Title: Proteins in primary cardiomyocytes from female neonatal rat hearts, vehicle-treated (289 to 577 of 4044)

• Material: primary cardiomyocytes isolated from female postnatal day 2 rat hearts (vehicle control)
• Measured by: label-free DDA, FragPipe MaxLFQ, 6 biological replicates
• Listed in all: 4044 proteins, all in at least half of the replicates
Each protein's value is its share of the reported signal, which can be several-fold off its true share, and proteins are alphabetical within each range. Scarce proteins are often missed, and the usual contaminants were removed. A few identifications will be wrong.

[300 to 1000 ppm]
gene_name	description
Acadvl	Very long-chain specific acyl-CoA dehydrogenase, mitochondrial
Acat1	Acetyl-CoA acetyltransferase, mitochondrial
Ahnak	RCG47621, isoform CRA_b
Ak2	Adenylate kinase 2, mitochondrial
Akr1a1	Aldo-keto reductase family 1 member A1
Akr1b8	aldose reductase
Alyref	RCG32827, isoform CRA_b
Anp32e	Acidic leucine-rich nuclear phosphoprotein 32 family member
Anxa4	Annexin
Anxa7	Annexin
Aprt	Adenine phosphoribosyltransferase
Arf4	ADP-ribosylation factor
Arpc3	Actin-related protein 2/3 complex subunit 3
Atox1	Copper transport protein ATOX1
Atp5mg	ATP synthase F(0) complex subunit g, mitochondrial
Bag3	BAG family molecular chaperone regulator 3
Bcap31	B-cell receptor-associated protein
Blvrb	Flavin reductase (NADPH)
Cald1	Caldesmon 1, isoform CRA_a
Cap1	Adenylyl cyclase-associated protein
Capg	Macrophage-capping protein
Caprin1	RCG26771, isoform CRA_b
Capzb	F-actin-capping protein subunit beta
Cat	Catalase
Cct2	T-complex protein 1 subunit beta
Cct3	T-complex protein 1 subunit gamma
Cct5	T-complex protein 1 subunit epsilon
Cct8	T-complex protein 1 subunit theta
Cd36l2	Platelet glycoprotein 4
Cd44	CD44 antigen
Cdh2	Cadherin-2
Cdv3	RCG25673, isoform CRA_d
Cltb	Clathrin light chain
Cltc	Clathrin heavy chain
Cnn3	Calponin
Col1a1	Collagen alpha-1(I) chain
Cotl1	Coactosin-like protein
Cox17	Cytochrome c oxidase copper chaperone
Cox7a2l	Cytochrome c oxidase subunit 7A2-like, mitochondrial
Cspg4	Chondroitin sulfate proteoglycan 4
Ctsa	Carboxypeptidase
Ctsb	Cathepsin B
Cyb5r3	NADH-cytochrome b5 reductase
Dctn2	Dynactin subunit 2
Ddah1	Dimethylarginine dimethylaminohydrolase 1, isoform CRA_a
Ddx5	Probable ATP-dependent RNA helicase DDX5
Dpysl3	Dihydropyrimidinase-like 3, isoform CRA_d
Dynll1	Dynein light chain
Dynlrb1	Dynein light chain roadblock
Ech1	Delta(3,5)-Delta(2,4)-dienoyl-CoA isomerase, mitochondrial
Echs1	Enoyl-CoA hydratase, mitochondrial
Eci1	Enoyl-CoA delta isomerase 1, mitochondrial
Eef1a2	Elongation factor 1-alpha
Efhd2	EF hand domain containing 2, isoform CRA_b
Ehd4	EH-domain containing 4
Eif1ax	Eukaryotic translation initiation factor 4C
Eif4b	Eukaryotic translation initiation factor 4B
Elobl6	Elongin-B
Eloc	Elongin-C
Eno2	phosphopyruvate hydratase
Erh	Enhancer of rudimentary homolog
Erp29	Endoplasmic reticulum resident protein 29
Ewsr1	RNA-binding protein EWS
Ezr	Villin 2
Fam162a	Protein FAM162A
Fdps	Farnesyl pyrophosphate synthase
Fhl1	Four and a half LIM domains protein 1
Fhl2	Four and a half LIM domains 2, isoform CRA_a
Fkbp3	peptidylprolyl isomerase
Flna	Filamin, alpha (Predicted), isoform CRA_a
Fubp1	Far upstream element (FUSE) binding protein 1, isoform CRA_b
G3bp	Ras-GTPase-activating protein SH3-domain binding protein
G3bp2	Ras GTPase-activating protein-binding protein 2
Gatd3a	Homolog of zebrafish ES1
Gdi2	Rab GDP dissociation inhibitor
Glo1	Lactoylglutathione lyase
Glrx5	Glutaredoxin-related protein 5, mitochondrial
Got1	Aspartate aminotransferase
Grpel1	GrpE protein homolog
Gsn	Gelsolin
Gstm2	Glutathione S-transferase
H2az1	Histone H2A
H4f3	RCG45259
Hadhb	Trifunctional enzyme subunit beta, mitochondrial
Hdgf	Hepatoma-derived growth factor, isoform CRA_a
Hibadh	3-hydroxyisobutyrate dehydrogenase
Hk1	hexokinase
Hmga1	High mobility group protein HMG-I/HMG-Y
Hnrnpdl	Heterogeneous nuclear ribonucleoprotein D-like
Hnrnpm	Heterogeneous nuclear ribonucleoprotein M
Hnrnpu	Heterogeneous nuclear ribonucleoprotein U
Hprt1	Hypoxanthine phosphoribosyltransferase
Hspa4	Heat shock 70 kDa protein 4
Hspb6	Heat shock protein beta-6
Hspb8	Heat shock 22kDa protein 8, isoform CRA_b
Hyou1	Hypoxia up-regulated protein 1
ifitm3	Interferon-induced transmembrane protein 3
Igf2r	Cation-independent mannose-6-phosphate receptor
Immt	MICOS complex subunit MIC60
Itga5	Integrin alpha 5 (Mapped)
Itpa	Inosine triphosphate pyrophosphatase
Jup	Junction plakoglobin, isoform CRA_a
Kgd4	RCG44686, isoform CRA_a
Khsrp	Far upstream element-binding protein 2
Kif5b	Kinesin-like protein
Kpnb1	Importin subunit beta-1
Lamp2	Lysosome-associated membrane glycoprotein 2
Lamtor1	Ragulator complex protein LAMTOR1
Lasp1	LIM and SH3 domain protein 1
Ldb3	Ldb3 protein
Lmcd1	LIM and cysteine-rich domains protein 1
LOC498174	Similar to NipSnap2 protein (Glioblastoma amplified sequence)
LOC498909	Ubiquinone biosynthesis protein
Loh11cr2a	Loss of heterozygosity, 11, chromosomal region 2, gene A homolog (Human), isoform CRA_a
Manf	Arginine-rich, mutated in early stage tumors (Predicted), isoform CRA_b
Map4	Microtubule-associated protein
Mapre1	Microtubule-associated protein RP/EB family member 1
Mcam	Cell surface glycoprotein MUC18
Mfge8	Lactadherin
Mrpl12	Large ribosomal subunit protein bL12m
Mtpn	Myotrophin
Mvp	Major vault protein
Mybpc3	Myosin-binding protein C, cardiac-type
Myl4	RCG32620, isoform CRA_a
Myoz2	Myozenin 2 (Predicted), isoform CRA_a
Nap1l1	RCG48740, isoform CRA_a
Nap1l4	RCG48597, isoform CRA_b
Ndrg2	Protein NDRG2
Ndufa10	NADH dehydrogenase [ubiquinone] 1 alpha subcomplex subunit 10, mitochondrial
Ndufa12	NADH dehydrogenase [ubiquinone] 1 alpha subcomplex subunit 12
Ndufa5	NADH dehydrogenase [ubiquinone] 1 alpha subcomplex subunit 5
Ndufa6	NADH dehydrogenase [ubiquinone] 1 alpha subcomplex subunit 6
Ndufa7	NADH dehydrogenase [ubiquinone] 1 alpha subcomplex subunit 7
Ndufb3	NADH dehydrogenase [ubiquinone] 1 beta subcomplex subunit 3
Ndufb5	NADH dehydrogenase [ubiquinone] 1 beta subcomplex subunit 5, mitochondrial
Ndufb9	NADH dehydrogenase [ubiquinone] 1 beta subcomplex subunit 9
Ndufs3	NADH dehydrogenase [ubiquinone] iron-sulfur protein 3, mitochondrial
Ndufs4	NADH dehydrogenase [ubiquinone] iron-sulfur protein 4, mitochondrial
Ndufs5	NADH dehydrogenase [ubiquinone] iron-sulfur protein 5
Ndufs8	NADH dehydrogenase [ubiquinone] iron-sulfur protein 8, mitochondrial
Nexn	Nexilin, isoform CRA_c
Nppa	Natriuretic peptides A
Nsfl1c	NSFL1 cofactor p47
Nucb2	Nucleobindin 2, isoform CRA_b
Nutf2	Nuclear transport factor 2
Ociad1	OCIA domain-containing protein 1
Ogdh	2-oxoglutarate dehydrogenase complex component E1
Otub1	Ubiquitin thioesterase OTUB1
Oxct1	Succinyl-CoA:3-ketoacid coenzyme A transferase 1, mitochondrial
P3h1	procollagen-proline 3-dioxygenase
Pabpc1	Polyadenylate-binding protein
Pcbp2	Pcbp2 protein
Pdcd5	Programmed cell death protein 5
Pdha1	Pyruvate dehydrogenase E1 component subunit alpha
Pdhb	Pyruvate dehydrogenase E1 component subunit beta
Pdia4	Protein disulfide-isomerase A4
Pdlim3	PDZ and LIM domain protein 3
Pfkp	ATP-dependent 6-phosphofructokinase
Pgd	6-phosphogluconate dehydrogenase, decarboxylating
Pgls	6-phosphogluconolactonase
Pgm1	Phosphoglucomutase-1
Phb2	Prohibitin
Pkp2	Plakophilin-2
Plec	Plectin
Plp2	Proteolipid protein 2
Ppa1	inorganic diphosphatase
Ppif	Peptidyl-prolyl cis-trans isomerase
Ppp1r12a	Protein phosphatase 1 regulatory subunit
Prkaca	cAMP-dependent protein kinase catalytic subunit alpha
Prkar1a	cAMP-dependent protein kinase type I-alpha regulatory subunit
Prkcsh	Glucosidase 2 subunit beta
Psma1	Proteasome subunit alpha type
Psma4	Proteasome subunit alpha type
Psma7	Proteasome subunit alpha type
Psmb1	Proteasome subunit beta
Psmc1	26S proteasome regulatory subunit 4
Psmc6	26S proteasome regulatory subunit 10B
Psmd4	26S proteasome non-ATPase regulatory subunit 4
Ptges3	Prostaglandin E synthase 3
Pygm	Alpha-1,4 glucan phosphorylase
Rab1a	small monomeric GTPase
Rab7a	Ras-related protein Rab-7a
Rac1	small monomeric GTPase
Rack1	Small ribosomal subunit protein RACK1
Rad23b	UV excision repair protein RAD23
Ranbp1	Ran-specific GTPase-activating protein
Rap1b	small monomeric GTPase
Rbm3	RNA-binding protein 3
Rbmxl1	RNA binding motif protein, X chromosome retrogene (Predicted)
rCG_25340	Heterogeneous nuclear ribonucleoprotein Q
rCG_25985	RCG25985, isoform CRA_a
rCG_27444	Transcription intermediary factor 1-beta
rCG_27487	RCG27487, isoform CRA_a
rCG_28706	RCG28706
rCG_30479	Large ribosomal subunit protein uL30
rCG_36856	RCG36856
rCG_36992	RCG36992
rCG_39872	RNA-binding protein FUS
rCG_46443	Actin-related protein 2/3 complex subunit 5
rCG_47815	RCG47815
rCG_50488	RCG50488, isoform CRA_a
rCG_52888	NADH dehydrogenase [ubiquinone] 1 beta subcomplex subunit 4
rCG_55853	RCG55853, isoform CRA_a
rCG_57450	RCG57450
rCG_63041	NADH dehydrogenase [ubiquinone] 1 alpha subcomplex subunit 3
rCG_63620	High mobility group protein B2
rCG_63678	RCG63678
Rcn1	Reticulocalbin-1
Reep5_predicted	Receptor expression-enhancing protein
RGD1565768_predicted	Similar to actin-binding LIM protein 1 long isoform (Predicted), isoform CRA_a
Rpl10a	Ribosomal protein
Rpl13	60S ribosomal protein L13
Rpl13a	Large ribosomal subunit protein uL13
Rpl14	Large ribosomal subunit protein eL14
Rpl15	Ribosomal protein L15
Rpl17	Large ribosomal subunit protein uL22
Rpl18	RCG53680, isoform CRA_e
Rpl22l1	RCG41580, isoform CRA_a
Rpl23a	Large ribosomal subunit protein uL23
Rpl26	Large ribosomal subunit protein uL24
Rpl27	60S ribosomal protein L27
Rpl3	Large ribosomal subunit protein uL3
Rpl38	Large ribosomal subunit protein eL38
Rpl4	Large ribosomal subunit protein uL4
Rpl5	Large ribosomal subunit protein uL18
Rpl6	60S ribosomal protein L6
Rpl7a	60S ribosomal protein L7a
Rpl8	Large ribosomal subunit protein uL2
Rps11	Small ribosomal subunit protein uS17
Rps15	40S ribosomal protein S15
Rps15a	Small ribosomal subunit protein uS8
Rps16	Small ribosomal subunit protein uS9
Rps17	Small ribosomal subunit protein eS17
Rps27	40S ribosomal protein S27
Rps29	Small ribosomal subunit protein uS14
Rps3	Small ribosomal subunit protein uS3
Rps3a	Small ribosomal subunit protein eS1
Rps4x	40S ribosomal protein S4
Rps6	40S ribosomal protein S6
Rps7	40S ribosomal protein S7
Rps8	40S ribosomal protein S8
Rps9	Small ribosomal subunit protein uS4
Samm50	Sorting and assembly machinery component 50 homolog
Sarnp	SAP domain-containing ribonucleoprotein
Sdha	Succinate dehydrogenase [ubiquinone] flavoprotein subunit, mitochondrial
Sfpq	Splicing factor proline/glutamine rich (Polypyrimidine tract binding protein associated)
Sh3bgr	Similar to putative SH3BGR protein (Predicted)
Sh3bgrl3	SH3 domain-binding glutamic acid-rich-like protein 3
Smpx	Small muscular protein
Snrpd2	Small nuclear ribonucleoprotein Sm D2
Sparc	SPARC
Sptbn1	Spectrin beta chain
Srl_predicted	Sarcalumenin
Srsf1	Serine/arginine-rich splicing factor 1
Srsf3	Serine/arginine-rich splicing factor 3
Srsf6	Serine/arginine-rich splicing factor 6
Srsf7	Serine/arginine-rich splicing factor 7
Ssr1	Translocon-associated protein subunit alpha
St13	Hsc70-interacting protein
Stip1	Stress-induced-phosphoprotein 1
Sucla2_predicted	succinate--CoA ligase (GDP-forming)
Suclg2	Succinate--CoA ligase
Taldo1	Transaldolase
Tbca	Tubulin-specific chaperone A
Tcp1	T-complex protein 1 subunit alpha
Tfg	RCG52996, isoform CRA_a
Tgm2	Protein-glutamine gamma-glutamyltransferase 2
Timm9	Mitochondrial import inner membrane translocase subunit
Tkt	Transketolase
Tmed10	Transmembrane emp24-like trafficking protein 10 (Yeast)
Tmed9	Transmembrane emp24 domain-containing protein 9
Tmpo	Thymopoietin, isoform CRA_a
Tomm70	Translocase of outer mitochondrial membrane 70 homolog A (Yeast), isoform CRA_b
Tpm3	RCG62531, isoform CRA_c
Trim72	Tripartite motif-containing protein 72
Tufm	Elongation factor Tu
Txndc12	Thioredoxin domain-containing protein 12
Txnl1	Thioredoxin-like protein 1
Uba1	Ubiquitin-like modifier-activating enzyme 1
Ubap2l	RCG62582, isoform CRA_b
Ube2n	Ubiquitin-conjugating enzyme E2 N
Uchl1	Ubiquitin carboxyl-terminal hydrolase
Uqcrq	Cytochrome b-c1 complex subunit 8
Vamp3	Vesicle-associated membrane protein 3
Vapa	Vesicle-associated membrane protein-associated protein A
Vat1	Synaptic vesicle membrane protein VAT-1 homolog
Wdr1	WD repeat-containing protein 1
Yars1	Tyrosine--tRNA ligase
Ywhab	Tyrosine 3-monooxygenase/tryptophan 5-monooxygenase activation protein, beta polypeptide, isoform CRA_b